Virion membrane protein OPG135 (OPG135), Vaccinia virus

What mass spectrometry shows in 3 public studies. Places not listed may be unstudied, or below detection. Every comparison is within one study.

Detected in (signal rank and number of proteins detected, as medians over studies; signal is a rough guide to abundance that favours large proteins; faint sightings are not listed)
HFFF-TERT fibroblasts (Homo sapiens with Vaccinia virus) [#4800 of 7200 (1 study)]

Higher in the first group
human HFFF-TERT fibroblasts; vaccinia virus 4 h vs 18 h mock: 2× (n=3)
human HFFF-TERT fibroblasts; vaccinia virus 6 h vs 18 h mock: 4.4× (n=3)
human HFFF-TERT fibroblasts; vaccinia virus 8 h vs 18 h mock: 13× (n=3)
human HFFF-TERT fibroblasts; vaccinia virus 12 h vs 18 h mock: 22× (n=3)
human HFFF-TERT fibroblasts; vaccinia virus 18 h vs 18 h mock: 33× (n=3)
human HFFF-TERT telomerase-immortalised foreskin fibroblasts; MVA infection (12 h) vs mock-infected: 19× (n=2)
human HFFF-TERT telomerase-immortalised foreskin fibroblasts; MVA infection (18 h) vs mock-infected: 18× (n=2)
human HFFF-TERT telomerase-immortalised foreskin fibroblasts; MVA infection with cytosine arabinoside (18 h) vs mock-infected: 6× (n=2)
human PANC-1 pancreatic carcinoma cells; vvDD-IL15 vaccinia virus infection vs mock: 1.8× (n=4)
PMA-differentiated human THP-1 macrophages; MVA infection (12 h) vs mock-infected (12 h): 530× (n=2)
PMA-differentiated human THP-1 macrophages; MVA infection with cytosine arabinoside (12 h) vs mock-infected (12 h): 210× (n=2)
PMA-differentiated human THP-1 macrophages; heat-inactivated MVA (12 h) vs mock-infected (12 h): 81× (n=2)

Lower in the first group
human HFFF-TERT fibroblasts; MG132 (from 2 h after infection) vs no MG132, in vaccinia virus infection at 12 h: 2.7× (n=3)

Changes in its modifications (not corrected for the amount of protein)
S100 phosphorylation (Q85320): human PANC-1 pancreatic carcinoma cells; vvDD-IL2 vaccinia virus infection vs mock: 4.6× higher (n=4)
S103 phosphorylation (Q85320): human PANC-1 pancreatic carcinoma cells; vvDD-IL2 vaccinia virus infection vs mock: 2.2× higher (n=4)
S105 phosphorylation (Q85320): human PANC-1 pancreatic carcinoma cells; vvDD-IL2 vaccinia virus infection vs mock: 2.8× higher (n=4)
S106 phosphorylation (Q85320): human PANC-1 pancreatic carcinoma cells; vvDD-IL2 vaccinia virus infection vs mock: 3.5× higher (n=4)
S86 phosphorylation (Q85320): human PANC-1 pancreatic carcinoma cells; vvDD-IL2 vaccinia virus infection vs mock: 10× higher (n=4)
S88 phosphorylation (Q85320): human PANC-1 pancreatic carcinoma cells; vvDD-IL2 vaccinia virus infection vs mock: 5.5× higher (n=4)
S99 phosphorylation (Q85320): human PANC-1 pancreatic carcinoma cells; vvDD-IL2 vaccinia virus infection vs mock: 2.5× higher (n=4)
T82 phosphorylation (Q85320): human PANC-1 pancreatic carcinoma cells; vvDD-IL2 vaccinia virus infection vs mock: 17× higher (n=4)